Pcdhgb7 (Protocadherin gamma subfamily B, 7), Rattus norvegicus

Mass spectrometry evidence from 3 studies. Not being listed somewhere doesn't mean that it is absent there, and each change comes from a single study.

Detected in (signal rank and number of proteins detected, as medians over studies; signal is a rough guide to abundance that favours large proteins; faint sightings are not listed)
  cultured neuronal cells; rank 4200 of 6300 (1 study)
  neurointermediate lobe of pituitary; rank 4400 of 7000 (1 study)
  INS-1E cells; rank 6400 of 10000 (1 study)

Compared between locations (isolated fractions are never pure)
  nucleus vs total lysate — Rattus norvegicus INS-1E cells — 2.1-fold higher (n=3)